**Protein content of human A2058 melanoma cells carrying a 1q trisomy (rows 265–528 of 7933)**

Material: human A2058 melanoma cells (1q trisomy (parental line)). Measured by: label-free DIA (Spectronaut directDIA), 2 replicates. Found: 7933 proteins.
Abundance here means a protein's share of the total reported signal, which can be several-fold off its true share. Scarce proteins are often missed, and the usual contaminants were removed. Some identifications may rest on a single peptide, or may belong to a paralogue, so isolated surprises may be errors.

Gene	Abundance (ppm)	Seen in
PTBP1	670	2/2
RPL23A	670	2/2
RPS23	660	2/2
PRDX3	660	2/2
SYNE1	660	2/2
YWHAQ	660	2/2
SF3B2	660	2/2
COASY	660	2/2
WDR1	660	2/2
CAP1	650	2/2
MYH9	650	2/2
CLTA	650	2/2
STIP1	650	2/2
HINT1	650	2/2
RAB7A	650	2/2
DHX8	640	2/2
CBR1	640	2/2
P4HB	640	2/2
PRDX5	640	2/2
FASN	630	2/2
SSBP1	630	2/2
RPS28	630	2/2
LAMP1	630	2/2
MAN2C1	630	2/2
GNB2	630	2/2
HNRNPA3	630	2/2
SPARC	620	2/2
LASP1	620	2/2
MYL12B/MYL12A	620	2/2
GANAB	620	2/2
RPL26	620	2/2
TFRC	620	2/2
SLC7A5	620	2/2
PGD	610	2/2
PTMA	610	2/2
RAP1B	610	2/2
CTTN	610	2/2
UBE2V1	600	2/2
SERPINB8	600	2/2
UBA1	600	2/2
PEBP1	600	2/2
ELAVL1	600	2/2
PSMB2	600	2/2
IMPDH2	600	2/2
VTA1	590	2/2
MTHFD1	580	2/2
CNDP2	580	2/2
NQO1	580	2/2
RPL21	580	2/2
FSCN1	580	2/2
SNRPD3	580	2/2
GLO1	570	2/2
CS	570	2/2
G6PD	570	2/2
COX5B	570	2/2
ATOX1	560	2/2
PPP1CA	550	2/2
SEPTIN9	550	2/2
SRSF6	550	2/2
COX4I1	550	2/2
PPP2CB	550	2/2
EIF3H	550	2/2
EIF3A	540	2/2
SRRM2	540	2/2
HNRNPDL	540	2/2
AKR1B1	540	2/2
CTSD	540	2/2
EIF2S3	540	2/2
TALDO1	540	2/2
EPRS1	540	2/2
LRRC59	540	2/2
HMGA1	530	2/2
CSE1L	530	2/2
EWSR1	530	2/2
RPL32	530	2/2
KPNA2	520	2/2
HMGB1	520	2/2
EIF2S1	520	2/2
IARS1	520	2/2
NARS1	520	2/2
CSTB	520	2/2
ATP5MG	520	2/2
TBCA	520	2/2
SUMO3	520	2/2
PUF60	510	2/2
NACA	510	2/2
DDOST	510	2/2
ELOB	510	2/2
GAPDHS	510	1/2
COX7A2	510	2/2
TAF15	510	2/2
BZW2	510	2/2
PSMB1	500	2/2
MAPK1IP1L	500	2/2
ATP1B3	500	2/2
PSMA7	500	2/2
NUDC	500	2/2
RPL5	500	2/2
PCNA	500	2/2
ERP29	500	2/2
TMPO	500	2/2
PSMA1	500	2/2
SLC25A11	500	2/2
SRSF7	500	2/2
RBMX	500	2/2
DDX21	500	2/2
VDAC2	490	2/2
CISD2	490	2/2
HNRNPL	490	2/2
OAT	490	2/2
LYPLA1	490	2/2
DDX3X	490	2/2
VARS1	490	2/2
CAND1	490	2/2
MAP4	490	2/2
FUS	490	2/2
SUB1	490	2/2
SNU13	490	2/2
CLNS1A	490	2/2
SF3B1	480	2/2
PSAT1	480	2/2
ATIC	480	2/2
MYL6	480	2/2
ADSS2	480	2/2
ILF3	480	2/2
TNS3	480	2/2
RCC2	480	2/2
PSMA5	480	2/2
HYOU1	480	2/2
PHGDH	480	2/2
ATP5F1D	480	2/2
SRM	480	2/2
PPA1	480	2/2
DDT	470	2/2
UBA2	470	2/2
ESD	470	2/2
ETFB	470	2/2
SRSF9	460	2/2
UQCRFS1	460	2/2
ETFA	460	2/2
CUTA	460	2/2
DUT	460	2/2
IPO4	460	2/2
PSMC2	460	2/2
CACYBP	460	2/2
RANBP1	460	2/2
PAICS	460	2/2
PSMB6	460	2/2
IQGAP1	460	2/2
ATP5PO	460	2/2
PSMA6	450	2/2
DLAT	450	2/2
CMPK1	450	2/2
CFAP100	450	2/2
AMACR	450	2/2
CYCS	450	2/2
NIPAL4	450	2/2
SSRP1	450	2/2
EIF3B	450	2/2
ANP32A	450	2/2
TPT1	450	2/2
UBE2K	450	2/2
EIF3C	440	2/2
SLC25A6	440	2/2
PDIA4	440	2/2
RAB11B	440	2/2
MAT2A	440	2/2
RPS27	440	2/2
TLN1	440	2/2
HNRNPF	440	2/2
HARS1	440	2/2
PSMA4	440	2/2
ERH	440	2/2
U2AF2	440	2/2
ARPC3	440	2/2
UBE2L3	440	2/2
FKBP10	440	2/2
VMA21	440	2/2
COX7C	430	2/2
LGALS3	430	2/2
DARS1	430	2/2
RBBP4	430	2/2
DYNC1H1	430	2/2
ACADM	430	2/2
PRPF19	430	2/2
SCARB2	430	2/2
UBE2D3/UBE2D2	430	2/2
COPA	430	2/2
LMNB1	430	2/2
KHSRP	430	2/2
CKAP4	430	2/2
NAXE	430	2/2
RAB10	430	2/2
RAB1B	430	2/2
H2AZ1/H2AZ2	420	2/2
HM13	420	2/2
SLC1A5	420	2/2
YBX1	420	2/2
PSMD11	420	2/2
GALNT2	420	2/2
PSAP	420	2/2
GSR	420	2/2
EEF1A2	420	2/2
FLNB	420	2/2
FEN1	420	2/2
ECHS1	420	2/2
COX6C	420	2/2
NSUN2	420	2/2
FAT2	420	2/2
GPNMB	420	2/2
NDUFA4	410	2/2
TPD52L2	410	2/2
ACAT1	410	2/2
HSPB1	410	2/2
IDH2	410	2/2
PARP1	410	2/2
MCM3	410	2/2
RPS17	410	2/2
APEX1	410	2/2
NAP1L4	410	2/2
COPB2	410	2/2
USP5	410	2/2
EIF3E	410	2/2
LMAN2	410	2/2
ACP1	400	2/2
RCC1	400	2/2
PSME1	400	2/2
ETF1	400	2/2
PPP2R1A	400	2/2
HNRNPR	400	2/2
RAB5A	400	2/2
PSPH	400	2/2
IPO7	400	2/2
STOML2	400	2/2
ACTR3	400	2/2
RSL1D1	400	2/2
TOMM22	400	2/2
SERPINB6	390	2/2
PRKCSH	390	2/2
PDHA1	390	2/2
PSMC4	390	2/2
ANP32B	390	2/2
TMEM33	390	2/2
CAPZA2	390	2/2
DCTN2	390	2/2
RPL36A	390	2/2
SKP1	390	2/2
SLC25A4	390	2/2
RBM14	390	2/2
EIF6	390	2/2
SUPT16H	390	2/2
H2AC21	390	2/2
GDF15	390	2/2
SNRPD2	390	2/2
IMMT	390	2/2
EIF4H	390	2/2
CAD	390	2/2
CDC27	380	2/2
COX8A	380	2/2
DLST	380	2/2
SNRPB	380	2/2
IDH1	380	2/2
AK2	380	2/2
SNRPGP15/SNRPG	380	2/2